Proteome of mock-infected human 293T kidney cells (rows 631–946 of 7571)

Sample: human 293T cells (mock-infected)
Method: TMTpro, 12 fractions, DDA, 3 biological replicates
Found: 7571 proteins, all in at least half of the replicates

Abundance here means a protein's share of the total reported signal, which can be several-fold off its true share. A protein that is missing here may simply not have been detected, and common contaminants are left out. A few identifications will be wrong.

| rank | gene name | protein name | share (%) |
| --- | --- | --- | --- |
| 631 | FANCI | Fanconi anemia group I protein | 0.036 |
| 632 | WDR36 | WD repeat-containing protein 36 | 0.036 |
| 633 | PSMD4 | 26S proteasome non-ATPase regulatory subunit 4 | 0.036 |
| 634 | AK2 | Adenylate kinase 2, mitochondrial | 0.036 |
| 635 | RAD23B | UV excision repair protein RAD23 homolog B | 0.036 |
| 636 | GRWD1 | Glutamate-rich WD repeat-containing protein 1 | 0.036 |
| 637 | RPLP1 | Large ribosomal subunit protein P1 | 0.036 |
| 638 | DYNLL1 | Dynein light chain 1, cytoplasmic | 0.036 |
| 639 | NSUN2 | RNA cytosine C(5)-methyltransferase NSUN2 | 0.036 |
| 640 | GRPEL1 | GrpE protein homolog 1, mitochondrial | 0.036 |
| 641 | DNM1L | Dynamin-1-like protein | 0.036 |
| 642 | LMAN2 | Vesicular integral-membrane protein VIP36 | 0.036 |
| 643 | NUP214 | Nuclear pore complex protein Nup214 | 0.036 |
| 644 | HELLS | Lymphoid-specific helicase | 0.036 |
| 645 | RPL37A | Large ribosomal subunit protein eL43 | 0.036 |
| 646 | U2SURP | U2 snRNP-associated SURP motif-containing protein | 0.036 |
| 647 | PRPF40A | Pre-mRNA-processing factor 40 homolog A | 0.035 |
| 648 | NAA50 | N-alpha-acetyltransferase 50 | 0.035 |
| 649 | DIAPH1 | Protein diaphanous homolog 1 | 0.035 |
| 650 | USP7 | Ubiquitin carboxyl-terminal hydrolase 7 | 0.035 |
| 651 | ZFR | Zinc finger RNA-binding protein | 0.035 |
| 652 | CBX5 | Chromobox protein homolog 5 | 0.035 |
| 653 | MRTO4 | mRNA turnover protein 4 homolog | 0.035 |
| 654 | ZC3H15 | Zinc finger CCCH domain-containing protein 15 | 0.035 |
| 655 | TXN | Thioredoxin | 0.035 |
| 656 | NUDT21 | Cleavage and polyadenylation specificity factor subunit 5 | 0.035 |
| 657 | DDX27 | Probable ATP-dependent RNA helicase DDX27 | 0.035 |
| 658 | EWSR1 | RNA-binding protein EWS | 0.035 |
| 659 | BRIX1 | Ribosome biogenesis protein BRX1 homolog | 0.035 |
| 660 | SEPTIN7 | Septin-7 | 0.034 |
| 661 | CORO1C | Coronin-1C | 0.034 |
| 662 | SRRM2 | Serine/arginine repetitive matrix protein 2 | 0.034 |
| 663 | GLOD4 | Glyoxalase domain-containing protein 4 | 0.034 |
| 664 | SUPT6H | Transcription elongation factor SPT6 | 0.034 |
| 665 | GFM1 | Elongation factor G, mitochondrial | 0.034 |
| 666 | CDC42 | Cell division control protein 42 homolog | 0.034 |
| 667 | CUL2 | Cullin-2 | 0.034 |
| 668 | MAGED2 | Melanoma-associated antigen D2 | 0.034 |
| 669 | RPL30 | Large ribosomal subunit protein eL30 | 0.034 |
| 670 | MESD | LRP chaperone MESD | 0.034 |
| 671 | GOLGB1 | Golgin subfamily B member 1 | 0.034 |
| 672 | CALD1 | Caldesmon | 0.034 |
| 673 | ERP29 | Endoplasmic reticulum resident protein 29 | 0.034 |
| 674 | ACADM | Medium-chain specific acyl-CoA dehydrogenase, mitochondrial | 0.034 |
| 675 | HP1BP3 | Heterochromatin protein 1-binding protein 3 | 0.034 |
| 676 | DBN1 | Drebrin | 0.034 |
| 677 | BTF3 | Transcription factor BTF3 | 0.034 |
| 678 | COPS6 | COP9 signalosome complex subunit 6 | 0.034 |
| 679 | AFG3L2 | Mitochondrial inner membrane m-AAA protease component AFG3L2 | 0.034 |
| 680 | RRP1 | Ribosomal RNA processing protein 1 homolog A | 0.034 |
| 681 | H2AZ2 | Histone H2A.V | 0.034 |
| 682 | EIF2S2 | Eukaryotic translation initiation factor 2 subunit 2 | 0.034 |
| 683 | AMOT | Angiomotin | 0.034 |
| 684 | TRA2B | Transformer-2 protein homolog beta | 0.034 |
| 685 | XRN2 | 5'-3' exoribonuclease 2 | 0.034 |
| 686 | PDLIM1 | PDZ and LIM domain protein 1 | 0.033 |
| 687 | AGPS | Alkyldihydroxyacetonephosphate synthase, peroxisomal | 0.033 |
| 688 | HNRNPH3 | Heterogeneous nuclear ribonucleoprotein H3 | 0.033 |
| 689 | LARP1 | La-related protein 1 | 0.033 |
| 690 | FLNC | Filamin-C | 0.033 |
| 691 | VAPA | Vesicle-associated membrane protein-associated protein A | 0.033 |
| 692 | POLR1A | DNA-directed RNA polymerase I subunit RPA1 | 0.033 |
| 693 | CNOT1 | CCR4-NOT transcription complex subunit 1 | 0.033 |
| 694 | EIF1AX | Eukaryotic translation initiation factor 1A, X-chromosomal | 0.033 |
| 695 | PGAM5 | Serine/threonine-protein phosphatase PGAM5, mitochondrial | 0.033 |
| 696 | YME1L1 | ATP-dependent zinc metalloprotease YME1L1 | 0.033 |
| 697 | WDR12 | Ribosome biogenesis protein WDR12 | 0.033 |
| 698 | ARPC2 | Actin-related protein 2/3 complex subunit 2 | 0.033 |
| 699 | SRSF9 | Serine/arginine-rich splicing factor 9 | 0.033 |
| 700 | ARF1 | ADP-ribosylation factor 1 | 0.033 |
| 701 | PSMB1 | Proteasome subunit beta type-1 | 0.033 |
| 702 | ACAT2 | Acetyl-CoA acetyltransferase, cytosolic | 0.033 |
| 703 | SNRPA1 | U2 small nuclear ribonucleoprotein A' | 0.033 |
| 704 | HINT1 | Adenosine 5'-monophosphoramidase HINT1 | 0.033 |
| 705 | NAP1L1 | Nucleosome assembly protein 1-like 1 | 0.032 |
| 706 | SNRPD1 | Small nuclear ribonucleoprotein Sm D1 | 0.032 |
| 707 | CHERP | Calcium homeostasis endoplasmic reticulum protein | 0.032 |
| 708 | SEC63 | Translocation protein SEC63 homolog | 0.032 |
| 709 | IDE | Insulin-degrading enzyme | 0.032 |
| 710 | NNT | NAD(P) transhydrogenase, mitochondrial | 0.032 |
| 711 | CSTF3 | Cleavage stimulation factor subunit 3 | 0.032 |
| 712 | VPS35 | Vacuolar protein sorting-associated protein 35 | 0.032 |
| 713 | UTP20 | Small subunit processome component 20 homolog | 0.032 |
| 714 | GMPS | GMP synthase [glutamine-hydrolyzing] | 0.032 |
| 715 | ACTR3 | Actin-related protein 3 | 0.032 |
| 716 | PCMT1 | Protein-L-isoaspartate(D-aspartate) O-methyltransferase | 0.032 |
| 717 | ESD | S-formylglutathione hydrolase | 0.032 |
| 718 | CEBPZ | CCAAT/enhancer-binding protein zeta | 0.032 |
| 719 | DKC1 | H/ACA ribonucleoprotein complex subunit DKC1 | 0.032 |
| 720 | EIF3E | Eukaryotic translation initiation factor 3 subunit E | 0.032 |
| 721 | NDUFS1 | NADH-ubiquinone oxidoreductase 75 kDa subunit, mitochondrial | 0.032 |
| 722 | JUP | Junction plakoglobin | 0.032 |
| 723 | ZNF638 | Zinc finger protein 638 | 0.032 |
| 724 | EIF3M | Eukaryotic translation initiation factor 3 subunit M | 0.032 |
| 725 | SUGT1 | Protein SGT1 homolog | 0.032 |
| 726 | SEC31A | Protein transport protein Sec31A | 0.031 |
| 727 | HSPA4L | Heat shock 70 kDa protein 4L | 0.031 |
| 728 | MRPL12 | Large ribosomal subunit protein bL12m | 0.031 |
| 729 | PYCR1 | Pyrroline-5-carboxylate reductase 1, mitochondrial | 0.031 |
| 730 | PSME3 | Proteasome activator complex subunit 3 | 0.031 |
| 731 | PAFAH1B1 | Platelet-activating factor acetylhydrolase IB subunit beta | 0.031 |
| 732 | ALDH2 | Aldehyde dehydrogenase, mitochondrial | 0.031 |
| 733 | CAPZB | F-actin-capping protein subunit beta | 0.031 |
| 734 | ATAD3B | ATPase family AAA domain-containing protein 3B | 0.031 |
| 735 | PGM1 | Phosphoglucomutase-1 | 0.031 |
| 736 | USP9X | Ubiquitin carboxyl-terminal hydrolase 9X | 0.031 |
| 737 | RPS24 | Small ribosomal subunit protein eS24 | 0.031 |
| 738 | DDOST | Dolichyl-diphosphooligosaccharide--protein glycosyltransferase 48 kDa subunit | 0.031 |
| 739 | EXOSC10 | Exosome complex component 10 | 0.031 |
| 740 | ASNS | Asparagine synthetase [glutamine-hydrolyzing] | 0.031 |
| 741 | RBM12 | RNA-binding protein 12 | 0.031 |
| 742 | ERH | Enhancer of rudimentary homolog | 0.031 |
| 743 | HIBCH | 3-hydroxyisobutyryl-CoA hydrolase, mitochondrial | 0.031 |
| 744 | IDH1 | Isocitrate dehydrogenase [NADP] cytoplasmic | 0.031 |
| 745 | RRM2 | Ribonucleoside-diphosphate reductase subunit M2 | 0.031 |
| 746 | AIMP2 | Aminoacyl tRNA synthase complex-interacting multifunctional protein 2 | 0.031 |
| 747 | SPCS2 | Signal peptidase complex subunit 2 | 0.031 |
| 748 | PSPC1 | Paraspeckle component 1 | 0.031 |
| 749 | MYL12B | Myosin regulatory light chain 12B | 0.031 |
| 750 | RBM28 | RNA-binding protein 28 | 0.03 |
| 751 | SAFB2 | Scaffold attachment factor B2 | 0.03 |
| 752 | NSFL1C | NSFL1 cofactor p47 | 0.03 |
| 753 | DDX54 | ATP-dependent RNA helicase DDX54 | 0.03 |
| 754 | DNAJA2 | DnaJ homolog subfamily A member 2 | 0.03 |
| 755 | CTSD | Cathepsin D | 0.03 |
| 756 | ACOT7 | Cytosolic acyl coenzyme A thioester hydrolase | 0.03 |
| 757 | CPD | Carboxypeptidase D | 0.03 |
| 758 | GSS | Glutathione synthetase | 0.03 |
| 759 | DCTN1 | Dynactin subunit 1 | 0.03 |
| 760 | MAPK1 | Mitogen-activated protein kinase 1 | 0.03 |
| 761 | RPL36 | Large ribosomal subunit protein eL36 | 0.03 |
| 762 | GOT1 | Aspartate aminotransferase, cytoplasmic | 0.03 |
| 763 | GTF3C1 | General transcription factor 3C polypeptide 1 | 0.03 |
| 764 | UMPS | Uridine 5'-monophosphate synthase | 0.03 |
| 765 | CPT2 | Carnitine O-palmitoyltransferase 2, mitochondrial | 0.03 |
| 766 | ELOB | Elongin-B | 0.03 |
| 767 | DARS2 | Aspartate--tRNA ligase, mitochondrial | 0.03 |
| 768 | YWHAH | 14-3-3 protein eta | 0.03 |
| 769 | SRPRB | Signal recognition particle receptor subunit beta | 0.03 |
| 770 | PSMC5 | 26S proteasome regulatory subunit 8 | 0.03 |
| 771 | SARNP | SAP domain-containing ribonucleoprotein | 0.03 |
| 772 | TMED9 | Transmembrane emp24 domain-containing protein 9 | 0.03 |
| 773 | HDAC2 | Histone deacetylase 2 | 0.03 |
| 774 | UNC45A | Protein unc-45 homolog A | 0.03 |
| 775 | SKIC8 | Superkiller complex protein 8 | 0.03 |
| 776 | ELAC2 | Zinc phosphodiesterase ELAC protein 2 | 0.03 |
| 777 | DTYMK | Thymidylate kinase | 0.029 |
| 778 | CUL1 | Cullin-1 | 0.029 |
| 779 | MYO6 | Unconventional myosin-VI | 0.029 |
| 780 | EIF5 | Eukaryotic translation initiation factor 5 | 0.029 |
| 781 | TBL3 | Transducin beta-like protein 3 | 0.029 |
| 782 | LMAN1 | Protein ERGIC-53 | 0.029 |
| 783 | TJP1 | Tight junction protein 1 | 0.029 |
| 784 | GSR | Glutathione reductase, mitochondrial | 0.029 |
| 785 | CNP | 2',3'-cyclic-nucleotide 3'-phosphodiesterase | 0.029 |
| 786 | DLST | Dihydrolipoyllysine-residue succinyltransferase component of 2-oxoglutarate dehydrogenase complex, mitochondrial | 0.029 |
| 787 | MAGOH | Protein mago nashi homolog | 0.029 |
| 788 | PSMB5 | Proteasome subunit beta type-5 | 0.029 |
| 789 | ECH1 | Delta(3,5)-Delta(2,4)-dienoyl-CoA isomerase, mitochondrial | 0.029 |
| 790 | CPSF6 | Cleavage and polyadenylation specificity factor subunit 6 | 0.029 |
| 791 | GSTO1 | Glutathione S-transferase omega-1 | 0.029 |
| 792 | UBE2N | Ubiquitin-conjugating enzyme E2 N | 0.029 |
| 793 | RFC4 | Replication factor C subunit 4 | 0.029 |
| 794 | CBS | Cystathionine beta-synthase-like protein | 0.029 |
| 795 | LYAR | Cell growth-regulating nucleolar protein | 0.029 |
| 796 | UBTF | Nucleolar transcription factor 1 | 0.029 |
| 797 | EIF2B1 | Translation initiation factor eIF2B subunit alpha | 0.029 |
| 798 | ALDH6A1 | Methylmalonate-semialdehyde/malonate-semialdehyde dehydrogenase [acylating], mitochondrial | 0.029 |
| 799 | LRRC47 | Leucine-rich repeat-containing protein 47 | 0.029 |
| 800 | PRKAR2A | cAMP-dependent protein kinase type II-alpha regulatory subunit | 0.029 |
| 801 | COX5B | Cytochrome c oxidase subunit 5B, mitochondrial | 0.029 |
| 802 | PIN4 | Peptidyl-prolyl cis-trans isomerase NIMA-interacting 4 | 0.029 |
| 803 | HMGN2 | Non-histone chromosomal protein HMG-17 | 0.029 |
| 804 | PRRC2A | Protein PRRC2A | 0.029 |
| 805 | PFDN2 | Prefoldin subunit 2 | 0.029 |
| 806 | SRSF7 | Serine/arginine-rich splicing factor 7 | 0.029 |
| 807 | NAMPT | Nicotinamide phosphoribosyltransferase | 0.029 |
| 808 | NUFIP2 | FMR1-interacting protein NUFIP2 | 0.029 |
| 809 | PWP2 | Periodic tryptophan protein 2 homolog | 0.029 |
| 810 | NCAPG | Condensin complex subunit 3 | 0.029 |
| 811 | RPS21 | Small ribosomal subunit protein eS21 | 0.028 |
| 812 | CYB5R3 | NADH-cytochrome b5 reductase 3 | 0.028 |
| 813 | YBX1 | Y-box-binding protein 1 | 0.028 |
| 814 | HK1 | Hexokinase-1 | 0.028 |
| 815 | RPS15 | Small ribosomal subunit protein uS19 | 0.028 |
| 816 | RPS27A | Ubiquitin-ribosomal protein eS31 fusion protein | 0.028 |
| 817 | SRM | Spermidine synthase | 0.028 |
| 818 | SEC24C | Protein transport protein Sec24C | 0.028 |
| 819 | U2AF1 | Splicing factor U2AF 35 kDa subunit | 0.028 |
| 820 | DCTN2 | Dynactin subunit 2 | 0.028 |
| 821 | SCRIB | Protein scribble homolog | 0.028 |
| 822 | PIN1 | Peptidyl-prolyl cis-trans isomerase NIMA-interacting 1 | 0.028 |
| 823 | BMS1 | Ribosome biogenesis protein BMS1 homolog | 0.028 |
| 824 | PPIL1 | Peptidyl-prolyl cis-trans isomerase-like 1 | 0.028 |
| 825 | TFG | Protein TFG | 0.028 |
| 826 | CTNNBL1 | Beta-catenin-like protein 1 | 0.028 |
| 827 | HMGA1 | High mobility group protein HMG-I/HMG-Y | 0.028 |
| 828 | ALDH1B1 | Aldehyde dehydrogenase X, mitochondrial | 0.028 |
| 829 | ELOC | Elongin-C | 0.028 |
| 830 | VRK1 | Serine/threonine-protein kinase VRK1 | 0.028 |
| 831 | RDX | Radixin | 0.028 |
| 832 | DDX23 | Probable ATP-dependent RNA helicase DDX23 | 0.028 |
| 833 | ESF1 | ESF1 homolog | 0.028 |
| 834 | WDR3 | WD repeat-containing protein 3 | 0.028 |
| 835 | FKBP10 | Peptidyl-prolyl cis-trans isomerase FKBP10 | 0.028 |
| 836 | SNRPG | Small nuclear ribonucleoprotein G | 0.028 |
| 837 | MACF1 | Microtubule-actin cross-linking factor 1, isoforms 1/2/3/4/5 | 0.028 |
| 838 | VBP1 | Prefoldin subunit 3 | 0.028 |
| 839 | EDC4 | Enhancer of mRNA-decapping protein 4 | 0.028 |
| 840 | EIF3F | Eukaryotic translation initiation factor 3 subunit F | 0.028 |
| 841 | MRPS9 | Small ribosomal subunit protein uS9m | 0.027 |
| 842 | RBM39 | RNA-binding protein 39 | 0.027 |
| 843 | NCKAP1 | Nck-associated protein 1 | 0.027 |
| 844 | CYC1 | Cytochrome c1, heme protein, mitochondrial | 0.027 |
| 845 | ADSL | Adenylosuccinate lyase | 0.027 |
| 846 | CBR1 | Carbonyl reductase [NADPH] 1 | 0.027 |
| 847 | DDX6 | Probable ATP-dependent RNA helicase DDX6 | 0.027 |
| 848 | RO60 | RNA-binding protein RO60 | 0.027 |
| 849 | NUP160 | Nuclear pore complex protein Nup160 | 0.027 |
| 850 | HARS1 | Histidine--tRNA ligase, cytoplasmic | 0.027 |
| 851 | SEC23IP | SEC23-interacting protein | 0.027 |
| 852 | HK2 | Hexokinase-2 | 0.027 |
| 853 | XPO7 | Exportin-7 | 0.027 |
| 854 | TTC1 | Tetratricopeptide repeat protein 1 | 0.027 |
| 855 | RAB14 | Ras-related protein Rab-14 | 0.027 |
| 856 | CLPX | ATP-dependent clpX-like chaperone, mitochondrial | 0.027 |
| 857 | RBM17 | Splicing factor 45 | 0.027 |
| 858 | SNW1 | SNW domain-containing protein 1 | 0.027 |
| 859 | SMARCA4 | SWI/SNF-related matrix-associated actin-dependent regulator of chromatin subfamily A member 4 | 0.027 |
| 860 | PMPCB | Mitochondrial-processing peptidase subunit beta | 0.027 |
| 861 | PSMD14 | 26S proteasome non-ATPase regulatory subunit 14 | 0.027 |
| 862 | NACA | Nascent polypeptide-associated complex subunit alpha, muscle-specific form | 0.027 |
| 863 | UTRN | Utrophin | 0.027 |
| 864 | EIF3K | Eukaryotic translation initiation factor 3 subunit K | 0.026 |
| 865 | ACTL6A | Actin-like protein 6A | 0.026 |
| 866 | TNPO1 | Transportin-1 | 0.026 |
| 867 | UBE2O | (E3-independent) E2 ubiquitin-conjugating enzyme | 0.026 |
| 868 | WDR82 | WD repeat-containing protein 82 | 0.026 |
| 869 | TUBB4B | Tubulin beta-4B chain | 0.026 |
| 870 | CSK | Tyrosine-protein kinase CSK | 0.026 |
| 871 | PSMD8 | 26S proteasome non-ATPase regulatory subunit 8 | 0.026 |
| 872 | WARS1 | Tryptophan--tRNA ligase, cytoplasmic | 0.026 |
| 873 | RAE1 | mRNA export factor RAE1 | 0.026 |
| 874 | BYSL | Bystin | 0.026 |
| 875 | RECQL | ATP-dependent DNA helicase Q1 | 0.026 |
| 876 | TSFM | Elongation factor Ts, mitochondrial | 0.026 |
| 877 | CUL4B | Cullin-4B | 0.026 |
| 878 | SAP18 | Histone deacetylase complex subunit SAP18 | 0.026 |
| 879 | CLIC1 | Chloride intracellular channel protein 1 | 0.026 |
| 880 | ACAA2 | 3-ketoacyl-CoA thiolase, mitochondrial | 0.026 |
| 881 | CAT | Catalase | 0.026 |
| 882 | AP1B1 | AP-1 complex subunit beta-1 | 0.026 |
| 883 | EEA1 | Early endosome antigen 1 | 0.026 |
| 884 | FLOT2 | Flotillin-2 | 0.026 |
| 885 | TPM3 | Tropomyosin alpha-3 chain | 0.026 |
| 886 | SRPRA | Signal recognition particle receptor subunit alpha | 0.026 |
| 887 | PMPCA | Mitochondrial-processing peptidase subunit alpha | 0.026 |
| 888 | STAG2 | Cohesin subunit SA-2 | 0.026 |
| 889 | USP10 | Ubiquitin carboxyl-terminal hydrolase 10 | 0.026 |
| 890 | DSG2 | Desmoglein-2 | 0.026 |
| 891 | NCBP1 | Nuclear cap-binding protein subunit 1 | 0.026 |
| 892 | SART3 | Spliceosome associated factor 3, U4/U6 recycling protein | 0.026 |
| 893 | DSTN | Destrin | 0.026 |
| 894 | ACADSB | Short/branched chain specific acyl-CoA dehydrogenase, mitochondrial | 0.026 |
| 895 | MPHOSPH10 | U3 small nucleolar ribonucleoprotein protein MPP10 | 0.026 |
| 896 | TBRG4 | FAST kinase domain-containing protein 4 | 0.026 |
| 897 | GLG1 | Golgi apparatus protein 1 | 0.026 |
| 898 | SUMO1 | Small ubiquitin-related modifier 1 | 0.026 |
| 899 | MCTS1 | Malignant T-cell-amplified sequence 1 | 0.026 |
| 900 | ZNF326 | DBIRD complex subunit ZNF326 | 0.026 |
| 901 | SNX2 | Sorting nexin-2 | 0.026 |
| 902 | SRP9 | Signal recognition particle 9 kDa protein | 0.026 |
| 903 | PSMB2 | Proteasome subunit beta type-2 | 0.026 |
| 904 | ENAH | Protein enabled homolog | 0.025 |
| 905 | CKMT1A | Creatine kinase U-type, mitochondrial | 0.025 |
| 906 | ACAD9 | Complex I assembly factor ACAD9, mitochondrial | 0.025 |
| 907 | UBR4 | E3 ubiquitin-protein ligase UBR4 | 0.025 |
| 908 | ATAD3A | ATPase family AAA domain-containing protein 3A | 0.025 |
| 909 | RBM3 | RNA-binding protein 3 | 0.025 |
| 910 | CSTB | Cystatin-B | 0.025 |
| 911 | CLINT1 | Clathrin interactor 1 | 0.025 |
| 912 | NDUFS2 | NADH dehydrogenase [ubiquinone] iron-sulfur protein 2, mitochondrial | 0.025 |
| 913 | SUCLG1 | Succinate--CoA ligase [ADP/GDP-forming] subunit alpha, mitochondrial | 0.025 |
| 914 | CTNND1 | Catenin delta-1 | 0.025 |
| 915 | CSNK2A2 | Casein kinase II subunit alpha' | 0.025 |
| 916 | PSMB4 | Proteasome subunit beta type-4 | 0.025 |
| 917 | SRRM1 | Serine/arginine repetitive matrix protein 1 | 0.025 |
| 918 | COX5A | Cytochrome c oxidase subunit 5A, mitochondrial | 0.025 |
| 919 | SLTM | SAFB-like transcription modulator | 0.025 |
| 920 | UGDH | UDP-glucose 6-dehydrogenase | 0.025 |
| 921 | GPD2 | Glycerol-3-phosphate dehydrogenase, mitochondrial | 0.025 |
| 922 | TMPO | Lamina-associated polypeptide 2, isoform alpha | 0.025 |
| 923 | RPS23 | Small ribosomal subunit protein uS12 | 0.025 |
| 924 | DUT | Deoxyuridine 5'-triphosphate nucleotidohydrolase, mitochondrial | 0.025 |
| 925 | SRSF4 | Serine/arginine-rich splicing factor 4 | 0.025 |
| 926 | SF3A2 | Splicing factor 3A subunit 2 | 0.025 |
| 927 | AGK | Acylglycerol kinase, mitochondrial | 0.025 |
| 928 | RPL38 | Large ribosomal subunit protein eL38 | 0.025 |
| 929 | IGF2R | Cation-independent mannose-6-phosphate receptor | 0.025 |
| 930 | MACROH2A2 | Core histone macro-H2A.2 | 0.025 |
| 931 | CUL3 | Cullin-3 | 0.025 |
| 932 | AFDN | Afadin | 0.025 |
| 933 | G6PD | Glucose-6-phosphate 1-dehydrogenase | 0.025 |
| 934 | CLPB | Mitochondrial disaggregase | 0.025 |
| 935 | PPAT | Amidophosphoribosyltransferase | 0.025 |
| 936 | MRPL19 | Large ribosomal subunit protein bL19m | 0.024 |
| 937 | LUC7L2 | Putative RNA-binding protein Luc7-like 2 | 0.024 |
| 938 | HPRT1 | Hypoxanthine-guanine phosphoribosyltransferase | 0.024 |
| 939 | DENR | Density-regulated protein | 0.024 |
| 940 | NOP14 | Nucleolar protein 14 | 0.024 |
| 941 | PALS2 | Protein PALS2 | 0.024 |
| 942 | GLA | Alpha-galactosidase A | 0.024 |
| 943 | CDK2 | Cyclin-dependent kinase 2 | 0.024 |
| 944 | UFL1 | E3 UFM1-protein ligase 1 | 0.024 |
| 945 | CAPN1 | Calpain-1 catalytic subunit | 0.024 |
| 946 | ZC3HAV1 | Zinc finger CCCH-type antiviral protein 1 | 0.024 |